Title: DNA-binding protein inhibitor ID-4 (ID4), Homo sapiens [P47928]

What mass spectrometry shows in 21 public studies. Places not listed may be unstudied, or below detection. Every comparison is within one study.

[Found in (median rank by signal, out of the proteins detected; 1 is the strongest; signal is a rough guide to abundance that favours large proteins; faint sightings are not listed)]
- blastocyst | no. 2900 of 5800 (1 study)
- embryonic stem cells | no. 3900 of 7200 (1 study)
- Flp-In 293 cells | no. 4000 of 7700 (1 study)
- telencephalic organoids | no. 3600 of 5900 (1 study)
- HEK293 Flp-In cells | no. 4400 of 8400 (1 study)
- HEK293T cells | no. 3900 of 6400 (3 studies, 2600 to 4400)
- IGROV1 cells | no. 3500 of 5200 (1 study)
- neural progenitor cells | no. 4800 of 7500 (2 studies, 4700 to 4900)
- cancer cell lines | no. 4800 of 7300 (1 study)
- HEK293 cells | no. 6400 of 9200 (3 studies, 4400 to 7200)

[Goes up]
- embryoid body differentiation vs undifferentiated stem cells [embryoid bodies differentiated from human H9 embryonic stem cells vs human H9 embryonic stem cells]: 1.6x (n=3)
- MG132 vs untreated, in wild type [cytosolic fraction of human HEK293 cells]: 2.2x (n=3)
- MG132 (20 µM, 4 h) vs untreated [human HEK293 Flp-In T-REx cells expressing PSMA4-miniTurbo]: 1.7x (n=4)
- MG132 vs DMSO in complete medium [human HEK293T cells]: 3.3x (n=4)
- MG132 vs DMSO in cysteine-free medium [human HEK293T cells]: 3.6x (n=4)
- day 3 vs day 0 of neuronal induction, 2D culture [human ReNcell neural stem cells differentiated into neurons]: 2.6x (n=2)
- day 8 vs day 0 of neuronal induction, 2D culture [human ReNcell neural stem cells differentiated into neurons]: 2.5x (n=2)
- day 18 vs day 0 of neuronal induction, 2D culture [human ReNcell neural stem cells differentiated into neurons]: 3.4x (n=2)
- day 3 vs day 0 of neuronal induction, 3D culture [human ReNcell neural stem cells differentiated into neurons]: 1.8x (n=2); this study has 2 more such comparisons
- DOT1L inhibitor plus EZH2 inhibitor vs DMSO [human SU-DHL-6 diffuse large B cell lymphoma cells]: 1.6x (n=4)

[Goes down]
- 14 days of differentiation (PBS) vs undifferentiated [human neural stem cells differentiated in culture for 14 days vs human neural stem cells in culture]: 2x (n=3)
- embryoid body differentiation vs undifferentiated stem cells [embryoid bodies differentiated from human HS980 embryonic stem cells vs human HS980 embryonic stem cells]: 1.4x (n=3)
- day 60 vs day 40 [intact dorsal forebrain-enriched telencephalic organoids grown from human H9 embryonic stem cells]: 1.6x (n=3)

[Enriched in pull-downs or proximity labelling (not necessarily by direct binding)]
- NUDT5-3xFlag pull-down vs untagged control pull-down [anti-FLAG pull-downs from human HEK293T cells]: 9.2x (n=3, technical repeats)
- NUDT5 Y74F-3xFlag pull-down vs untagged control pull-down [anti-FLAG pull-downs from human HEK293T cells]: 12x (n=3, technical repeats)

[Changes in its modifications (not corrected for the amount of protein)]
- S5 phosphorylation (P47928): MRTX1257 (72 h) vs DMSO [human NCI-H358 lung cancer cells]: 2x higher (n=4)